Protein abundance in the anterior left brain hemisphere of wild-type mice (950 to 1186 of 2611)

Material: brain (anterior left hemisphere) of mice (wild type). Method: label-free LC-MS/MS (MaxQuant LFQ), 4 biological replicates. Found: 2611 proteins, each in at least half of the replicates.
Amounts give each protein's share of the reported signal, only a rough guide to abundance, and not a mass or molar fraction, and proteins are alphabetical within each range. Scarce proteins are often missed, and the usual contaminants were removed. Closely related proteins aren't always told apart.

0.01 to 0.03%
gene,description
Ablim2,Actin-binding LIM protein 2
Adgrl1,Adhesion G protein-coupled receptor L1
Ahcyl2,Putative adenosylhomocysteinase 3
Ak3,"GTP:AMP phosphotransferase AK3, mitochondrial"
Akr7a2,Aflatoxin B1 aldehyde reductase member 2
Alcam,CD166 antigen
Ank3,Ankyrin-3
Anks1b,Ankyrin repeat and sterile alpha motif domain-containing protein 1B
Ap3b2,AP-3 complex subunit beta-2
Ap3d1,AP-3 complex subunit delta-1
Appl1,DCC-interacting protein 13-alpha
Arf6,ADP-ribosylation factor 6
Arhgap44,Rho GTPase-activating protein 44
Arl3,ADP-ribosylation factor-like protein 3
Arrb1,Beta-arrestin-1
Atcay,Caytaxin
Atic,Bifunctional purine biosynthesis protein ATIC
Atl1,Atlastin-1
Atp1b3,Sodium/potassium-transporting ATPase subunit beta-3
Atp2b4,Plasma membrane calcium-transporting ATPase 4
Atp5if1,"ATPase inhibitor, mitochondrial"
Atp8a1,Phospholipid-transporting ATPase IA
Banf1,Barrier-to-autointegration factor
Bpnt1,"3'(2'),5'-bisphosphate nucleotidase 1"
C1qb,Complement C1q subcomponent subunit B
Cacna2d1,Voltage-dependent calcium channel subunit alpha-2/delta-1
Cadm4,Cell adhesion molecule 4
Calb2,Calretinin
Capn2,Calpain-2 catalytic subunit
Capns1,Calpain small subunit 1
Capza1,F-actin-capping protein subunit alpha-1
Cbr3,Carbonyl reductase [NADPH] 3
Cdh2,Cadherin-2
Chchd6,MICOS complex subunit Mic25
Cnn3,Calponin-3
Cntnap1,Contactin-associated protein 1
Cops6,COP9 signalosome complex subunit 6
Cops7a,COP9 signalosome complex subunit 7a
Cops8,COP9 signalosome complex subunit 8
Cplx2,Complexin-2
Cpne6,Copine-6
Crtc1,CREB-regulated transcription coactivator 1
Cryz,Quinone oxidoreductase
Csnk2b,Casein kinase II subunit beta
Cuta,Protein CutA
Cyb5a,Cytochrome b5
Cygb,Cytoglobin
Dclk1,Serine/threonine-protein kinase DCLK1
Dctn1,Dynactin subunit 1
Dctn6,Dynactin subunit 6
Ddost,Dolichyl-diphosphooligosaccharide--protein glycosyltransferase 48 kDa subunit
Dlg1,Disks large homolog 1
Dnaja1,DnaJ homolog subfamily A member 1
Dpp6,A-type potassium channel modulatory protein DPP6
Dync1i2,Cytoplasmic dynein 1 intermediate chain 2
Dync1li2,Cytoplasmic dynein 1 light intermediate chain 2
Eci1,"Enoyl-CoA delta isomerase 1, mitochondrial"
Eif2s1,Eukaryotic translation initiation factor 2 subunit 1
Eif3j1/Eif3j2,Eukaryotic translation initiation factor 3 subunit J-A
Eif4b,Eukaryotic translation initiation factor 4B
Elob,Elongin-B
Epm2aip1,EPM2A-interacting protein 1
Eps15l1,Epidermal growth factor receptor substrate 15-like 1
Exog,"Nuclease EXOG, mitochondrial"
Ezr,Ezrin
Fabp3,"Fatty acid-binding protein, heart"
Fbxl16,F-box/LRR-repeat protein 16
Fkbp4,Peptidyl-prolyl cis-trans isomerase FKBP4
Fn3krp,Ketosamine-3-kinase
Gars1,Glycine--tRNA ligase
Gas7,Growth arrest-specific protein 7
Gdap1l1,Ganglioside-induced differentiation-associated protein 1-like 1
Git1,ARF GTPase-activating protein GIT1
Glrx3,Glutaredoxin-3
Gmpr,GMP reductase 1
Gnaz,Guanine nucleotide-binding protein G(z) subunit alpha
Gnb4,Guanine nucleotide-binding protein subunit beta-4
Gng2,Guanine nucleotide-binding protein G(I)/G(S)/G(O) subunit gamma-2
Gnl1,Guanine nucleotide-binding protein-like 1
Gpr158,Metabotropic glycine receptor
Grb2,Growth factor receptor-bound protein 2
Grcc10,Protein C10
Gria2,Glutamate receptor 2
Grm3,Metabotropic glutamate receptor 3
Gsk3a,Glycogen synthase kinase-3 alpha
Gsk3b,Glycogen synthase kinase-3 beta
Gspt1,Eukaryotic peptide chain release factor GTP-binding subunit ERF3A
Gsr,"Glutathione reductase, mitochondrial"
Hadhb,"Trifunctional enzyme subunit beta, mitochondrial"
Hapln2,Hyaluronan and proteoglycan link protein 2
Hgs,Hepatocyte growth factor-regulated tyrosine kinase substrate
Hnrnpdl,Heterogeneous nuclear ribonucleoprotein D-like
Hnrnph1,Heterogeneous nuclear ribonucleoprotein H
Hnrnpr,Heterogeneous nuclear ribonucleoprotein R
Hspa1a/Hspa1b,Heat shock 70 kDa protein 1A
Hspa2,Heat shock-related 70 kDa protein 2
Hycc2,Hyccin 2
Iars2,"Isoleucine--tRNA ligase, mitochondrial"
Ipo5,Importin-5
Iqsec1,IQ motif and SEC7 domain-containing protein 1
Itpka,Inositol-trisphosphate 3-kinase A
Jpt1,Jupiter microtubule associated homolog 1
Kctd16,BTB/POZ domain-containing protein KCTD16
Kgd4,Alpha-ketoglutarate dehydrogenase component 4
Kif21a,Kinesin-like protein KIF21A
Kif2a,Kinesin-like protein KIF2A
Lcmt1,Leucine carboxyl methyltransferase 1
Lonp1,"Lon protease homolog, mitochondrial"
Lrp1,Prolow-density lipoprotein receptor-related protein 1
Maoa,Amine oxidase [flavin-containing] A
Maob,Amine oxidase [flavin-containing] B
Mapk3,Mitogen-activated protein kinase 3
Mapre1,Microtubule-associated protein RP/EB family member 1
Mat2a,S-adenosylmethionine synthase isoform type-2
Mat2b,Methionine adenosyltransferase 2 subunit beta
Mcts1,Malignant T-cell-amplified sequence 1
Mcu,"Calcium uniporter protein, mitochondrial"
Me1,NADP-dependent malic enzyme
Mff,Mitochondrial fission factor
Mpst,3-mercaptopyruvate sulfurtransferase
Mtco1,Cytochrome c oxidase subunit 1
Nampt,Nicotinamide phosphoribosyltransferase
Ndufa1,NADH dehydrogenase [ubiquinone] 1 alpha subcomplex subunit 1
Ndufb7,NADH dehydrogenase [ubiquinone] 1 beta subcomplex subunit 7
Ndufs7,"NADH dehydrogenase [ubiquinone] iron-sulfur protein 7, mitochondrial"
Ngef,Ephexin-1
Nol3,Nucleolar protein 3
Ntm,Neurotrimin
Nudc,Nuclear migration protein nudC
P4hb,Protein disulfide-isomerase
Pacs1,Phosphofurin acidic cluster sorting protein 1
Pacsin2,Protein kinase C and casein kinase substrate in neurons protein 2
Pde2a,"cGMP-dependent 3',5'-cyclic phosphodiesterase"
Pdia6,Protein disulfide-isomerase A6
Pef1,Peflin
Pgd,"6-phosphogluconate dehydrogenase, decarboxylating"
Pgls,6-phosphogluconolactonase
Phactr1,Phosphatase and actin regulator 1
Picalm,Phosphatidylinositol-binding clathrin assembly protein
Pnp,Purine nucleoside phosphorylase
Ppfia3,Liprin-alpha-3
Ppib,Peptidyl-prolyl cis-trans isomerase B
Ppm1a,Protein phosphatase 1A
Ppp1r1a,Protein phosphatase 1 regulatory subunit 1A
Ppp1r9b,Neurabin-2
Prep,Prolyl endopeptidase
Prkar1b,cAMP-dependent protein kinase type I-beta regulatory subunit
Psmc2,26S proteasome regulatory subunit 7
Psmd1,26S proteasome non-ATPase regulatory subunit 1
Psmd12,26S proteasome non-ATPase regulatory subunit 12
Psmd13,26S proteasome non-ATPase regulatory subunit 13
Psmd8,26S proteasome non-ATPase regulatory subunit 8
Ptbp2,Polypyrimidine tract-binding protein 2
Ptk2b,Protein-tyrosine kinase 2-beta
Pzp,Pregnancy zone protein
Rab3gap2,Rab3 GTPase-activating protein non-catalytic subunit
Rab5a,Ras-related protein Rab-5A
Ranbp1,Ran-specific GTPase-activating protein
Rap2b,Ras-related protein Rap-2b
Rasal1,RasGAP-activating-like protein 1
Rbbp9,Serine hydrolase RBBP9
Rbmxl1,"RNA binding motif protein, X-linked-like-1"
Rgs6,Regulator of G-protein signaling 6
Rheb,GTP-binding protein Rheb
Rhoa/Rhoc,Transforming protein RhoA
Rhog,Rho-related GTP-binding protein RhoG
Rogdi,Protein rogdi homolog
Rpl13,Large ribosomal subunit protein eL13
Rpl17,Large ribosomal subunit protein uL22
Rpl22,Large ribosomal subunit protein eL22
Rpl23a,Large ribosomal subunit protein uL23
Rpl27,Large ribosomal subunit protein eL27
Rpl36,Large ribosomal subunit protein eL36
Rps15,Small ribosomal subunit protein uS19
Rps19,Small ribosomal subunit protein eS19
Rps24,Small ribosomal subunit protein eS24
Rps27,Small ribosomal subunit protein eS27
Rps28,Small ribosomal subunit protein eS28
Rps3a,Small ribosomal subunit protein eS1
RTRAF,"RNA transcription, translation and transport factor protein"
Scg2,Secretogranin-2
Scn2b,Sodium channel regulatory subunit beta-2
Scoc,Short coiled-coil protein
Scp2,Sterol carrier protein 2
Scrn3,Secernin-3
Sec14l2,SEC14-like protein 2
Sec23a,Protein transport protein Sec23A
Septin4,Septin-4
Serpina1d,Alpha-1-antitrypsin 1-4
Serpinb1a,Leukocyte elastase inhibitor A
Serpinb6,Serpin B6
Setd7,Histone-lysine N-methyltransferase SETD7
Sfxn1,Sideroflexin-1
Sgip1,SH3-containing GRB2-like protein 3-interacting protein 1
Sgta,Small glutamine-rich tetratricopeptide repeat-containing protein alpha
Shank3,SH3 and multiple ankyrin repeat domains protein 3
Slc25a18,Mitochondrial glutamate carrier 2
Slc2a3,"Solute carrier family 2, facilitated glucose transporter member 3"
Slc6a1,Sodium- and chloride-dependent GABA transporter 1
Slc8a2,Sodium/calcium exchanger 2
Smap1,Stromal membrane-associated protein 1
Snd1,Staphylococcal nuclease domain-containing protein 1
Snrpd3,Small nuclear ribonucleoprotein Sm D3
Snrpe,Small nuclear ribonucleoprotein E
Snx1,Sorting nexin-1
Snx3,Sorting nexin-3
Sparcl1,SPARC-like protein 1
Srm,Spermidine synthase
Srsf1,Serine/arginine-rich splicing factor 1
Stam,Signal transducing adapter molecule 1
Stk24,Serine/threonine-protein kinase 24
Stk32c,Serine/threonine-protein kinase 32C
Stk39,STE20/SPS1-related proline-alanine-rich protein kinase
Sub1,Activated RNA polymerase II transcriptional coactivator p15
Them4,Acyl-coenzyme A thioesterase THEM4
Thop1,Thimet oligopeptidase
Timm10,Mitochondrial import inner membrane translocase subunit Tim10
Tpd52,Tumor protein D52
Tpp2,Tripeptidyl-peptidase 2
Trappc3,Trafficking protein particle complex subunit 3
Tsc22d1,TSC22 domain family protein 1
Tspan2,Tetraspanin-2
Tspan7,Tetraspanin-7
Ttc7b,Tetratricopeptide repeat protein 7B
Ttr,Transthyretin
Twf2,Twinfilin-2
Txn2,"Thioredoxin, mitochondrial"
Txndc17,Thioredoxin domain-containing protein 17
Txnrd1,"Thioredoxin reductase 1, cytoplasmic"
Ube2i,SUMO-conjugating enzyme UBC9
Uchl3/Uchl4,Ubiquitin carboxyl-terminal hydrolase isozyme L3
Vapa,Vesicle-associated membrane protein-associated protein A
Vbp1,Prefoldin subunit 3
Vps26b,Vacuolar protein sorting-associated protein 26B
Vta1,Vacuolar protein sorting-associated protein VTA1 homolog
Xpnpep1,Xaa-Pro aminopeptidase 1
Yars1,"Tyrosine--tRNA ligase, cytoplasmic"